# Mytilus galloprovincialis MGAL_10B073416, Granulins domain-containing protein [A0A8B6EV71]

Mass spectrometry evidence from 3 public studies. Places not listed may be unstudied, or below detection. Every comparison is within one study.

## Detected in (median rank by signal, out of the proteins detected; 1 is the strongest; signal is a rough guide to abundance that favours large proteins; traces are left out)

oocytes | #40 of 2700 (1 study)
gill | #150 of 3600 (1 study)
hemocytes | #190 of 1100 (1 study)